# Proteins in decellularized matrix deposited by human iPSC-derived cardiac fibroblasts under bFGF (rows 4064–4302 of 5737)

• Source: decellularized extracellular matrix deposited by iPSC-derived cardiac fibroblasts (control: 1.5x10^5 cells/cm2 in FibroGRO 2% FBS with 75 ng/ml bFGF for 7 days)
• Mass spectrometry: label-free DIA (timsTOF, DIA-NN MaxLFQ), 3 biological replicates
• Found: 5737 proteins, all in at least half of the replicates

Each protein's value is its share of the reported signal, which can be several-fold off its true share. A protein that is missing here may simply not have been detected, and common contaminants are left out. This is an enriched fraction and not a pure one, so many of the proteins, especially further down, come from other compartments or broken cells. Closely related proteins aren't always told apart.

| rank | gene | accession | description | abundance (ppm) | found in | known location |
| --- | --- | --- | --- | --- | --- | --- |
| 4064 | NEPRO | Q6NW34 | Nucleolus and neural progenitor protein | 12 | 3/3 | nucleus and nucleolus |
| 4065 | ALG8 | Q9BVK2 | Dolichyl pyrophosphate Glc1Man9GlcNAc2 alpha-1,3-glucosyltransferase | 12 | 3/3 | endoplasmic reticulum |
| 4066 | GLRX5 | Q86SX6 | Glutaredoxin-related protein 5, mitochondrial | 12 | 3/3 | mitochondrion |
| 4067 | NUCB2 | P80303 | Nucleobindin-2 | 12 | 3/3 | Golgi and membrane |
| 4068 | PNPT1 | Q8TCS8 | Polyribonucleotide nucleotidyltransferase 1, mitochondrial | 12 | 3/3 | cytoplasm and mitochondrion |
| 4069 | MX1 | P20591 | Interferon-induced GTP-binding protein Mx1 | 12 | 2/3 | cytoplasm and endoplasmic reticulum |
| 4070 | PEA15 | Q15121 | Astrocytic phosphoprotein PEA-15 | 12 | 3/3 | cytoplasm |
| 4071 | ZNF362 | Q5T0B9 | Zinc finger protein 362 | 12 | 3/3 | nucleus |
| 4072 | PTGR1 | Q14914 | Prostaglandin reductase 1 | 12 | 3/3 | cytoplasm |
| 4073 | CIAO1 | O76071 | Probable cytosolic iron-sulfur protein assembly protein CIAO1 | 12 | 3/3 | cytoplasm |
| 4074 | MED25 | Q71SY5 | Mediator of RNA polymerase II transcription subunit 25 | 12 | 3/3 | nucleus |
| 4075 | CAMSAP2 | Q08AD1 | Calmodulin-regulated spectrin-associated protein 2 | 12 | 3/3 | cytoplasm and cytoskeleton |
| 4076 | GNS | P15586 | N-acetylglucosamine-6-sulfatase | 12 | 3/3 | lysosome |
| 4077 | NHERF2 | Q15599 | Na(+)/H(+) exchange regulatory cofactor NHE-RF2 | 12 | 3/3 | endomembrane system and nucleus |
| 4078 | INTS4 | Q96HW7 | Integrator complex subunit 4 | 12 | 3/3 | nucleus and cytoplasm |
| 4079 | SLC4A7 | Q9Y6M7 | Sodium bicarbonate cotransporter 3 | 12 | 3/3 | basolateral cell membrane and apical cell membrane |
| 4080 | LIN7A | O14910 | Protein lin-7 homolog A | 12 | 3/3 | cell membrane and basolateral cell membrane |
| 4081 | TMEM120A | Q9BXJ8 | Transmembrane protein 120A | 12 | 3/3 | cell membrane and nucleus |
| 4082 | TFG | Q92734 | Protein TFG | 12 | 2/3 | endoplasmic reticulum |
| 4083 | PHF8 | Q9UPP1 | Histone lysine demethylase PHF8 | 12 | 3/3 | nucleus and nucleolus |
| 4084 | NFXL1 | Q6ZNB6 | NF-X1-type zinc finger protein NFXL1 | 12 | 3/3 | membrane |
| 4085 | FMNL2 | Q96PY5 | Formin-like protein 2 | 12 | 3/3 | cytoplasm |
| 4086 | TARBP2 | Q15633 | RISC-loading complex subunit TARBP2 | 12 | 3/3 | cytoplasm and perinuclear region |
| 4087 | ARHGAP5 | Q13017 | Rho GTPase-activating protein 5 | 12 | 3/3 | cytoplasm and cell membrane |
| 4088 | CNOT10 | Q9H9A5 | CCR4-NOT transcription complex subunit 10 | 12 | 3/3 | cytoplasm and nucleus |
| 4089 | ZWILCH | Q9H900 | Protein zwilch homolog | 12 | 3/3 | chromosome and centromere |
| 4090 | TMEM192 | Q8IY95 | Transmembrane protein 192 | 12 | 3/3 | lysosome and late endosome |
| 4091 | MPZL1 | O95297 | Myelin protein zero-like protein 1 | 12 | 3/3 | membrane |
| 4092 | ARL6IP4 | Q66PJ3 | ADP-ribosylation factor-like protein 6-interacting protein 4 | 12 | 3/3 | nucleus and nucleolus |
| 4093 | TMEM231 | Q9H6L2 | Transmembrane protein 231 | 12 | 3/3 | cell projection and cilium membrane |
| 4094 | SMG8 | Q8ND04 | Nonsense-mediated mRNA decay factor SMG8 | 12 | 3/3 |  |
| 4095 | GPAT4 | Q86UL3 | Glycerol-3-phosphate acyltransferase 4 | 12 | 3/3 | endoplasmic reticulum |
| 4096 | URM1 | Q9BTM9 | Ubiquitin-related modifier 1 | 12 | 3/3 | cytoplasm |
| 4097 | AKAP8L | Q9ULX6 | A-kinase anchor protein 8-like | 12 | 3/3 | nucleus and pml body |
| 4098 | FAM234A | Q9H0X4 | Protein FAM234A | 12 | 3/3 | membrane |
| 4099 | DLGAP5 | Q15398 | Disks large-associated protein 5 | 12 | 3/3 | nucleus and cytoplasm |
| 4100 | PLBD1 | Q6P4A8 | Phospholipase B-like 1 | 12 | 3/3 | lysosome |
| 4101 | TMPPE | Q6ZT21 | Transmembrane protein with metallophosphoesterase domain | 12 | 3/3 | membrane |
| 4102 | TRPT1 | Q86TN4 | tRNA 2'-phosphotransferase 1 | 12 | 3/3 |  |
| 4103 | SLC30A5 | Q8TAD4 | Proton-coupled zinc antiporter SLC30A5 | 12 | 3/3 | Golgi and cytoplasmic vesicle |
| 4104 | UNC5B | Q8IZJ1 | Netrin receptor UNC5B | 12 | 3/3 | cell membrane and membrane raft |
| 4105 | CAMSAP1 | Q5T5Y3 | Calmodulin-regulated spectrin-associated protein 1 | 12 | 3/3 | cytoplasm and cytoskeleton |
| 4106 | MYD88 | Q99836 | Myeloid differentiation primary response protein MyD88 | 12 | 3/3 | cytoplasm and nucleus |
| 4107 | PIK3R4 | Q99570 | Phosphoinositide 3-kinase regulatory subunit 4 | 12 | 3/3 | late endosome and cytoplasmic vesicle |
| 4108 | EIF3J | O75822 | Eukaryotic translation initiation factor 3 subunit J | 12 | 3/3 | cytoplasm |
| 4109 | OTUD6B | Q8N6M0 | Deubiquitinase OTUD6B | 12 | 3/3 |  |
| 4110 | GMEB2 | Q9UKD1 | Glucocorticoid modulatory element-binding protein 2 | 12 | 3/3 | nucleus and cytoplasm |
| 4111 | DPY19L3 | Q6ZPD9 | Protein C-mannosyl-transferase DPY19L3 | 12 | 3/3 | endoplasmic reticulum |
| 4112 | DOK1 | Q99704 | Docking protein 1 | 12 | 3/3 | cytoplasm and nucleus |
| 4113 | SERPINA12 | Q8IW75 | Serpin A12 | 12 | 3/3 | secreted |
| 4114 | NRBP1 | Q9UHY1 | Nuclear receptor-binding protein | 12 | 3/3 | cytoplasm and cell cortex |
| 4115 | GNL1 | P36915 | Guanine nucleotide-binding protein-like 1 | 12 | 3/3 |  |
| 4116 | MOB3A | Q96BX8 | MOB kinase activator 3A | 12 | 3/3 |  |
| 4117 | WARS2 | Q9UGM6 | Tryptophan--tRNA ligase, mitochondrial | 12 | 3/3 | mitochondrion |
| 4118 | PLP2 | Q04941 | Proteolipid protein 2 | 12 | 3/3 | membrane |
| 4119 | RAP1GDS1 | P52306 | Rap1 GTPase-GDP dissociation stimulator 1 | 12 | 3/3 | cytoplasm and cytosol |
| 4120 | TSEN34 | Q9BSV6 | tRNA-splicing endonuclease subunit Sen34 | 12 | 3/3 | nucleus and nucleolus |
| 4121 | RUNX2 | Q13950 | Runt-related transcription factor 2 | 12 | 3/3 | nucleus and cytoplasm |
| 4122 | MCCC2 | Q9HCC0 | Methylcrotonoyl-CoA carboxylase beta chain, mitochondrial | 12 | 3/3 | mitochondrion |
| 4123 | PANK4 | Q9NVE7 | 4'-phosphopantetheine phosphatase | 12 | 3/3 | cytoplasm |
| 4124 | MEN1 | O00255 | Menin | 12 | 3/3 | nucleus |
| 4125 | APP | P05067 | Amyloid-beta precursor protein | 12 | 3/3 | cell membrane and membrane |
| 4126 | PRKACB | P22694 | cAMP-dependent protein kinase catalytic subunit beta | 12 | 3/3 | cytoplasm and cell membrane |
| 4127 | IDI1 | Q13907 | Isopentenyl-diphosphate Delta-isomerase 1 | 12 | 3/3 | peroxisome |
| 4128 | FASTKD2 | Q9NYY8 | FAST kinase domain-containing protein 2, mitochondrial | 12 | 3/3 | mitochondrion |
| 4129 | COASY | Q13057 | Bifunctional coenzyme A synthase | 12 | 3/3 | cytoplasm and mitochondrion |
| 4130 | GATAD1 | Q8WUU5 | GATA zinc finger domain-containing protein 1 | 12 | 3/3 | nucleus |
| 4131 | WDR82 | Q6UXN9 | WD repeat-containing protein 82 | 12 | 3/3 | nucleus and chromosome |
| 4132 | NELFCD | Q8IXH7 | Negative elongation factor C/D | 12 | 3/3 | nucleus |
| 4133 | SH3PXD2A | Q5TCZ1 | SH3 and PX domain-containing protein 2A | 12 | 3/3 | cytoplasm and cell projection |
| 4134 | PYCR3 | Q53H96 | Pyrroline-5-carboxylate reductase 3 | 12 | 3/3 | cytoplasm |
| 4135 | TXNIP | Q9H3M7 | Thioredoxin-interacting protein | 12 | 3/3 | cytoplasm and nucleus |
| 4136 | TBRG4 | Q969Z0 | FAST kinase domain-containing protein 4 | 12 | 3/3 | mitochondrion |
| 4137 | CKB | P12277 | Creatine kinase B-type | 12 | 3/3 | cytoplasm and cytosol |
| 4138 | CHAF1A | Q13111 | Chromatin assembly factor 1 subunit A | 12 | 3/3 | nucleus |
| 4139 | FNBP1L | Q5T0N5 | Formin-binding protein 1-like | 12 | 3/3 | cytoplasm and cytoskeleton |
| 4140 | GPLD1 | P80108 | Phosphatidylinositol-glycan-specific phospholipase D | 12 | 3/3 | secreted |
| 4141 | SPG21 | Q9NZD8 | Maspardin | 12 | 3/3 | cytoplasm and cytosol |
| 4142 | RPTOR | Q8N122 | Regulatory-associated protein of mTOR | 12 | 3/3 | lysosome and cytoplasm |
| 4143 | EDEM3 | Q9BZQ6 | ER degradation-enhancing alpha-mannosidase-like protein 3 | 12 | 3/3 | endoplasmic reticulum |
| 4144 | UBA3 | Q8TBC4 | NEDD8-activating enzyme E1 catalytic subunit | 12 | 3/3 |  |
| 4145 | ELOA | Q14241 | Elongin-A | 12 | 3/3 | nucleus |
| 4146 | ARHGAP29 | Q52LW3 | Rho GTPase-activating protein 29 | 12 | 3/3 |  |
| 4147 | GCC1 | Q96CN9 | GRIP and coiled-coil domain-containing protein 1 | 12 | 3/3 | cytoplasm and Golgi |
| 4148 | SPATA20 | Q8TB22 | Spermatogenesis-associated protein 20 | 12 | 3/3 | secreted |
| 4149 | PATL1 | Q86TB9 | Protein PAT1 homolog 1 | 12 | 3/3 | cytoplasm and p-body |
| 4150 | B3GLCT | Q6Y288 | Beta-1,3-glucosyltransferase | 12 | 3/3 | endoplasmic reticulum |
| 4151 | CHST7 | Q9NS84 | Carbohydrate sulfotransferase 7 | 12 | 3/3 | Golgi |
| 4152 | PRKCD | Q05655 | Protein kinase C delta type | 12 | 3/3 | cytoplasm and perinuclear region |
| 4153 | ASAH1 | Q13510 | Acid ceramidase | 12 | 3/3 | lysosome and secreted |
| 4154 | THUMPD3 | Q9BV44 | tRNA (guanine(6)-N(2))-methyltransferase THUMP3 | 12 | 3/3 | cytoplasm |
| 4155 | IDUA | P35475 | Alpha-L-iduronidase | 12 | 3/3 | lysosome |
| 4156 | ZSWIM8 | A7E2V4 | Zinc finger SWIM domain-containing protein 8 | 12 | 3/3 | cytoplasm and cytosol |
| 4157 | MRPL27 | Q9P0M9 | Large ribosomal subunit protein bL27m | 12 | 3/3 | mitochondrion |
| 4158 | NANS | Q9NR45 | N-acetylneuraminate-9-phosphate synthase | 12 | 3/3 |  |
| 4159 | DNAJB12 | Q9NXW2 | DnaJ homolog subfamily B member 12 | 12 | 3/3 | endoplasmic reticulum and nucleus |
| 4160 | LZTS2 | Q9BRK4 | Leucine zipper putative tumor suppressor 2 | 12 | 3/3 | cytoplasm and cytoskeleton |
| 4161 | ATG9A | Q7Z3C6 | Autophagy-related protein 9A | 12 | 3/3 | preautophagosomal structure membrane and cytoplasmic vesicle |
| 4162 | WDR91 | A4D1P6 | WD repeat-containing protein 91 | 12 | 3/3 | early endosome membrane and late endosome membrane |
| 4163 | AGFG2 | O95081 | Arf-GAP domain and FG repeat-containing protein 2 | 12 | 3/3 |  |
| 4164 | PPP1R21 | Q6ZMI0 | Protein phosphatase 1 regulatory subunit 21 | 12 | 3/3 | early endosome |
| 4165 | COMTD1 | Q86VU5 | Catechol O-methyltransferase domain-containing protein 1 | 12 | 3/3 | membrane |
| 4166 | ZGPAT | Q8N5A5 | Zinc finger CCCH-type with G patch domain-containing protein | 12 | 3/3 | nucleus |
| 4167 | TSC1 | Q92574 | Hamartin | 12 | 3/3 | lysosome and cytoplasm |
| 4168 | YAP1 | P46937 | Transcriptional coactivator YAP1 | 12 | 3/3 | cytoplasm and nucleus |
| 4169 | CDS2 | O95674 | Phosphatidate cytidylyltransferase 2 | 12 | 3/3 | endoplasmic reticulum |
| 4170 | ZNF384 | Q8TF68 | Zinc finger protein 384 | 12 | 3/3 | nucleus |
| 4171 | VPS13A | Q96RL7 | Intermembrane lipid transfer protein VPS13A | 12 | 3/3 | mitochondrion and endoplasmic reticulum |
| 4172 | TAF6 | P49848 | Transcription initiation factor TFIID subunit 6 | 12 | 3/3 | nucleus |
| 4173 | BLOC1S1 | P78537 | Biogenesis of lysosome-related organelles complex 1 subunit 1 | 12 | 3/3 | mitochondrion and cytoplasm |
| 4174 | GUSB | P08236 | Beta-glucuronidase | 12 | 3/3 | lysosome |
| 4175 | TM9SF1 | O15321 | Transmembrane 9 superfamily member 1 | 12 | 3/3 | lysosome and cytoplasmic vesicle |
| 4176 | BRAP | Q7Z569 | BRCA1-associated protein | 12 | 3/3 | cytoplasm |
| 4177 | HMGXB4 | Q9UGU5 | HMG domain-containing protein 4 | 12 | 3/3 | nucleus |
| 4178 | PCDHB2 | Q9Y5E7 | Protocadherin beta-2 | 12 | 3/3 | cell membrane |
| 4179 | MTMR10 | Q9NXD2 | Myotubularin-related protein 10 | 12 | 3/3 |  |
| 4180 | ECE1 | P42892 | Endothelin-converting enzyme 1 | 12 | 3/3 | cell membrane |
| 4181 | PARG | Q86W56 | Poly(ADP-ribose) glycohydrolase | 12 | 3/3 | nucleus and cytoplasm |
| 4182 | COG5 | Q9UP83 | Conserved oligomeric Golgi complex subunit 5 | 12 | 3/3 | cytoplasm and cytosol |
| 4183 | ITSN2 | Q9NZM3 | Intersectin-2 | 12 | 3/3 | cytoplasm |
| 4184 | PIK3R2 | O00459 | Phosphatidylinositol 3-kinase regulatory subunit beta | 12 | 3/3 |  |
| 4185 | EPM2AIP1 | Q7L775 | EPM2A-interacting protein 1 | 11 | 3/3 | endoplasmic reticulum |
| 4186 | TOR2A | Q5JU69 | Torsin-2A | 11 | 2/3 | endoplasmic reticulum |
| 4187 | FBXO38 | Q6PIJ6 | F-box only protein 38 | 11 | 3/3 | cytoplasm and cytosol |
| 4188 | PHLDA2 | Q53GA4 | Pleckstrin homology-like domain family A member 2 | 11 | 3/3 | cytoplasm and membrane |
| 4189 | TK2 | O00142 | Thymidine kinase 2, mitochondrial | 11 | 3/3 | mitochondrion |
| 4190 | CTH | P32929 | Cystathionine gamma-lyase | 11 | 3/3 | cytoplasm |
| 4191 | PUM2 | Q8TB72 | Pumilio homolog 2 | 11 | 3/3 | cytoplasm and cytoplasmic granule |
| 4192 | BMPER | Q8N8U9 | BMP-binding endothelial regulator protein | 11 | 3/3 | secreted |
| 4193 | FOXRED1 | Q96CU9 | FAD-dependent oxidoreductase domain-containing protein 1 | 11 | 3/3 | mitochondrion |
| 4194 | TRMT6 | Q9UJA5 | tRNA (adenine(58)-N(1))-methyltransferase non-catalytic subunit TRM6 | 11 | 3/3 | nucleus |
| 4195 | POMGNT1 | Q8WZA1 | Protein O-linked-mannose beta-1,2-N-acetylglucosaminyltransferase 1 | 11 | 3/3 | Golgi |
| 4196 | GOLGA5 | Q8TBA6 | Golgin subfamily A member 5 | 11 | 3/3 | Golgi |
| 4197 | SCO2 | O43819 | Protein SCO2 homolog, mitochondrial | 11 | 3/3 | mitochondrion |
| 4198 | FKBP9 | O95302 | Peptidyl-prolyl cis-trans isomerase FKBP9 | 11 | 3/3 | endoplasmic reticulum |
| 4199 | ACOT2/ACOT1 | P49753 | Acyl-coenzyme A thioesterase 2, mitochondrial | 11 | 3/3 | mitochondrion |
| 4200 | CNOT2 | Q9NZN8 | CCR4-NOT transcription complex subunit 2 | 11 | 3/3 | cytoplasm and nucleus |
| 4201 | YKT6 | O15498 | Synaptobrevin homolog YKT6 | 11 | 3/3 | cytoplasm and cytosol |
| 4202 | PINX1 | Q96BK5 | PIN2/TERF1-interacting telomerase inhibitor 1 | 11 | 3/3 | nucleus and nucleolus |
| 4203 | NUDT2 | P50583 | Bis(5'-nucleosyl)-tetraphosphatase [asymmetrical] | 11 | 3/3 |  |
| 4204 | RGS17 | Q9UGC6 | Regulator of G-protein signaling 17 | 11 | 3/3 | membrane and synapse |
| 4205 | CLPTM1 | O96005 | Putative lipid scramblase CLPTM1 | 11 | 3/3 | membrane |
| 4206 | PRIM2 | P49643 | DNA primase large subunit | 11 | 3/3 |  |
| 4207 | TBC1D2B | Q9UPU7 | TBC1 domain family member 2B | 11 | 3/3 | early endosome |
| 4208 | MT-ND1 | P03886 | NADH-ubiquinone oxidoreductase chain 1 | 11 | 3/3 | mitochondrion |
| 4209 | ITPR1 | Q14643 | Inositol 1,4,5-trisphosphate-gated calcium channel ITPR1 | 11 | 3/3 | endoplasmic reticulum and cytoplasmic vesicle |
| 4210 | NUB1 | Q9Y5A7 | NEDD8 ultimate buster 1 | 11 | 3/3 | nucleus |
| 4211 | HPD | P32754 | 4-hydroxyphenylpyruvate dioxygenase | 11 | 3/3 | cytoplasm and endoplasmic reticulum |
| 4212 | RCC1L | Q96I51 | RCC1-like G exchanging factor-like protein | 11 | 3/3 | mitochondrion |
| 4213 | DUS2 | Q9NX74 | tRNA-dihydrouridine(20) synthase [NAD(P)+]-like | 11 | 3/3 | cytoplasm and endoplasmic reticulum |
| 4214 | KIF4A | O95239 | Chromosome-associated kinesin KIF4A | 11 | 3/3 | nucleus and cytoplasm |
| 4215 | RABGGTA | Q92696 | Geranylgeranyl transferase type-2 subunit alpha | 11 | 3/3 |  |
| 4216 | BCAR1 | P56945 | Breast cancer anti-estrogen resistance protein 1 | 11 | 3/3 | cell junction and focal adhesion |
| 4217 | MLYCD | O95822 | Malonyl-CoA decarboxylase, mitochondrial | 11 | 3/3 | cytoplasm and mitochondrion |
| 4218 | SEC14L1 | Q92503 | SEC14-like protein 1 | 11 | 3/3 | cytoplasm and Golgi |
| 4219 | EED | O75530 | Polycomb protein EED | 11 | 3/3 | nucleus and chromosome |
| 4220 | BCL2L13 | Q9BXK5 | Bcl-2-like protein 13 | 11 | 3/3 | mitochondrion and nucleus |
| 4221 | HLCS | P50747 | Biotin--protein ligase | 11 | 3/3 | cytoplasm and mitochondrion |
| 4222 | CCDC92 | Q53HC0 | Coiled-coil domain-containing protein 92 | 11 | 3/3 | cytoplasm and cytoskeleton |
| 4223 | AGL | P35573 | Glycogen debranching enzyme | 11 | 3/3 | cytoplasm |
| 4224 | TXNL4A | P83876 | Thioredoxin-like protein 4A | 11 | 3/3 | nucleus |
| 4225 | SCARF2 | Q96GP6 | Scavenger receptor class F member 2 | 11 | 3/3 | membrane |
| 4226 | SFXN4 | Q6P4A7 | Sideroflexin-4 | 11 | 3/3 | mitochondrion |
| 4227 | OTUD4 | Q01804 | OTU domain-containing protein 4 | 11 | 3/3 | cytoplasm and nucleus |
| 4228 | CDCA8 | Q53HL2 | Borealin | 11 | 3/3 | nucleus and nucleolus |
| 4229 | ARHGAP21 | Q5T5U3 | Rho GTPase-activating protein 21 | 11 | 3/3 | Golgi and cell junction |
| 4230 | RPAP1 | Q9BWH6 | RNA polymerase II-associated protein 1 | 11 | 3/3 | nucleus |
| 4231 | LUC7L/LUC7L2 | Q9NQ29 | Putative RNA-binding protein Luc7-like 1 | 11 | 3/3 |  |
| 4232 | ASS1 | P00966 | Argininosuccinate synthase | 11 | 3/3 | cytoplasm and cytosol |
| 4233 | MAP3K7 | O43318 | Mitogen-activated protein kinase kinase kinase 7 | 11 | 3/3 | cytoplasm and cell membrane |
| 4234 | MRPS2 | Q9Y399 | Small ribosomal subunit protein uS2m | 11 | 3/3 | mitochondrion |
| 4235 | PNP | P00491 | Purine nucleoside phosphorylase | 11 | 3/3 | cytoplasm |
| 4236 | PIK3CA | P42336 | Phosphatidylinositol 4,5-bisphosphate 3-kinase catalytic subunit alpha isoform | 11 | 3/3 |  |
| 4237 | EML1 | O00423 | Echinoderm microtubule-associated protein-like 1 | 11 | 3/3 | cytoplasm and perinuclear region |
| 4238 | ERAL1 | O75616 | GTPase Era, mitochondrial | 11 | 3/3 | mitochondrion |
| 4239 | NUCB1 | Q02818 | Nucleobindin-1 | 11 | 3/3 | Golgi and cytoplasm |
| 4240 | STK4/STK3 | Q13043 | Serine/threonine-protein kinase 4 | 11 | 3/3 | cytoplasm and nucleus |
| 4241 | SPART | Q8N0X7 | Spartin | 11 | 3/3 | cytoplasm and midbody |
| 4242 | ERI3 | O43414 | ERI1 exoribonuclease 3 | 11 | 3/3 |  |
| 4243 | WIPF2 | Q8TF74 | WAS/WASL-interacting protein family member 2 | 11 | 3/3 | cytoplasm and cytoskeleton |
| 4244 | PIBF1 | Q8WXW3 | Progesterone-induced-blocking factor 1 | 11 | 3/3 | cytoplasm and cytoskeleton |
| 4245 | CCDC61 | Q9Y6R9 | Centrosomal protein CCDC61 | 11 | 3/3 | cytoplasm and cytoskeleton |
| 4246 | AXL | P30530 | Tyrosine-protein kinase receptor UFO | 11 | 3/3 | cell membrane |
| 4247 | NSFL1C | Q9UNZ2 | NSFL1 cofactor p47 | 11 | 3/3 | nucleus and Golgi |
| 4248 | GORASP2 | Q9H8Y8 | Golgi reassembly-stacking protein 2 | 11 | 3/3 | Golgi and endoplasmic reticulum |
| 4249 | CERS2 | Q96G23 | Ceramide synthase 2 | 11 | 3/3 | endoplasmic reticulum |
| 4250 | TP53I11 | O14683 | Tumor protein p53-inducible protein 11 | 11 | 3/3 | membrane |
| 4251 | PCF11 | O94913 | Pre-mRNA cleavage complex 2 protein Pcf11 | 11 | 3/3 | nucleus |
| 4252 | GK2 | Q14410 | Glycerol kinase 2 | 11 | 3/3 | mitochondrion and cytoplasm |
| 4253 | BTBD2 | Q9BX70 | BTB/POZ domain-containing protein 2 | 11 | 3/3 | cytoplasm |
| 4254 | ANO6 | Q4KMQ2 | Anoctamin-6 | 11 | 3/3 | cell membrane |
| 4255 | SMARCD3 | Q6STE5 | SWI/SNF-related matrix-associated actin-dependent regulator of chromatin subfamily D member 3 | 11 | 3/3 | nucleus |
| 4256 | ZC3H7A | Q8IWR0 | Zinc finger CCCH domain-containing protein 7A | 11 | 3/3 | nucleus |
| 4257 | CHUK | O15111 | Inhibitor of nuclear factor kappa-B kinase subunit alpha | 11 | 3/3 | cytoplasm and nucleus |
| 4258 | TMEM245 | Q9H330 | Transmembrane protein 245 | 11 | 3/3 | membrane |
| 4259 | MROH1 | Q8NDA8 | Maestro heat-like repeat-containing protein family member 1 | 11 | 3/3 | lysosome |
| 4260 | PLD2 | O14939 | Phospholipase D2 | 11 | 3/3 | cell membrane |
| 4261 | ABCB7 | O75027 | Iron-sulfur clusters transporter ABCB7, mitochondrial | 11 | 3/3 | mitochondrion |
| 4262 | KDM1B | Q8NB78 | Lysine-specific histone demethylase 2 | 11 | 3/3 | nucleus and chromosome |
| 4263 | UAP1L1 | Q3KQV9 | UDP-N-acetylhexosamine pyrophosphorylase-like protein 1 | 11 | 3/3 |  |
| 4264 | FBXO43 | Q4G163 | F-box only protein 43 | 11 | 3/3 |  |
| 4265 | RANBP10 | Q6VN20 | Ran-binding protein 10 | 11 | 3/3 | cytoplasm and cytosol |
| 4266 | RAB4A | P20338 | Ras-related protein Rab-4A | 11 | 3/3 | membrane and cytoplasm |
| 4267 | AHDC1 | Q5TGY3 | Transcription factor Gibbin | 11 | 3/3 | nucleus and chromosome |
| 4268 | FGD4 | Q96M96 | FYVE, RhoGEF and PH domain-containing protein 4 | 11 | 3/3 | cytoplasm and cytoskeleton |
| 4269 | VHL | P40337 | von Hippel-Lindau disease tumor suppressor | 11 | 3/3 | cytoplasm and cell membrane |
| 4270 | MXRA7 | P84157 | Matrix-remodeling-associated protein 7 | 11 | 3/3 | membrane |
| 4271 | ESS2 | Q96DF8 | Splicing factor ESS-2 homolog | 11 | 3/3 | nucleus |
| 4272 | PLPP6 | Q8IY26 | Polyisoprenoid diphosphate/phosphate phosphohydrolase PLPP6 | 11 | 3/3 | endoplasmic reticulum and nucleus |
| 4273 | VRK3 | Q8IV63 | Serine/threonine-protein kinase VRK3 | 11 | 3/3 | nucleus and cytoplasm |
| 4274 | MED27 | Q6P2C8 | Mediator of RNA polymerase II transcription subunit 27 | 11 | 3/3 | nucleus |
| 4275 | FSAF1 | Q8NDD1 | 40S small subunit processome assembly factor 1 | 11 | 3/3 | chromosome and nucleus |
| 4276 | ARL10 | Q8N8L6 | ADP-ribosylation factor-like protein 10 | 11 | 3/3 |  |
| 4277 | SLC39A14 | Q15043 | Metal cation symporter ZIP14 | 11 | 3/3 | cell membrane and apical cell membrane |
| 4278 | HDHD5 | Q9BXW7 | Haloacid dehalogenase-like hydrolase domain-containing 5 | 11 | 3/3 |  |
| 4279 | IFT27 | Q9BW83 | Intraflagellar transport protein 27 homolog | 11 | 3/3 | cell projection and cilium |
| 4280 | SUGP1 | Q8IWZ8 | SURP and G-patch domain-containing protein 1 | 11 | 3/3 | nucleus |
| 4281 | PDE4DIP | Q5VU43 | Myomegalin | 11 | 3/3 | Golgi and cytoplasm |
| 4282 | NUBP2 | Q9Y5Y2 | Cytosolic Fe-S cluster assembly factor NUBP2 | 11 | 3/3 | nucleus and cytoplasm |
| 4283 | RGP1 | Q92546 | RAB6A-GEF complex partner protein 2 | 11 | 3/3 | cytoplasm and cytosol |
| 4284 | FOXK1 | P85037 | Forkhead box protein K1 | 11 | 3/3 | nucleus and cytoplasm |
| 4285 | TERF1 | P54274 | Telomeric repeat-binding factor 1 | 11 | 3/3 | nucleus and cytoplasm |
| 4286 | VPS37A | Q8NEZ2 | Vacuolar protein sorting-associated protein 37A | 11 | 3/3 | late endosome membrane and nucleus |
| 4287 | PRMT3 | O60678 | Protein arginine N-methyltransferase 3 | 11 | 3/3 | cytoplasm and cytosol |
| 4288 | YIPF4 | Q9BSR8 | Protein YIPF4 | 11 | 3/3 | Golgi |
| 4289 | POLR3D | P05423 | DNA-directed RNA polymerase III subunit RPC4 | 11 | 3/3 | nucleus |
| 4290 | ARHGEF12 | Q9NZN5 | Rho guanine nucleotide exchange factor 12 | 11 | 3/3 | cytoplasm and membrane |
| 4291 | NARS2 | Q96I59 | Asparaginyl-tRNA synthetase | 11 | 3/3 | mitochondrion |
| 4292 | CRBN | Q96SW2 | Protein cereblon | 11 | 3/3 | cytoplasm and nucleus |
| 4293 | ITGA4 | P13612 | Integrin alpha-4 | 11 | 3/3 | membrane |
| 4294 | PLCD3 | Q8N3E9 | 1-phosphatidylinositol 4,5-bisphosphate phosphodiesterase delta-3 | 11 | 3/3 | membrane and cytoplasm |
| 4295 | XPO5 | Q9HAV4 | Exportin-5 | 11 | 3/3 | nucleus and cytoplasm |
| 4296 | AK2 | P54819 | Adenylate kinase 2, mitochondrial | 11 | 3/3 | mitochondrion |
| 4297 | TP53BP2 | Q13625 | Apoptosis-stimulating of p53 protein 2 | 11 | 3/3 | cytoplasm and perinuclear region |
| 4298 | POLB | P06746 | DNA polymerase beta | 11 | 3/3 | nucleus and cytoplasm |
| 4299 | KDM2A | Q9Y2K7 | Lysine-specific demethylase 2A | 11 | 3/3 | nucleus and nucleoplasm |
| 4300 | NT5C3A | Q9H0P0 | Cytosolic 5'-nucleotidase 3A | 11 | 3/3 | cytoplasm and endoplasmic reticulum |
| 4301 | PLEKHO2 | Q8TD55 | Pleckstrin homology domain-containing family O member 2 | 11 | 3/3 |  |
| 4302 | DCAF8 | Q5TAQ9 | DDB1- and CUL4-associated factor 8 | 11 | 3/3 | nucleus and cytoplasm |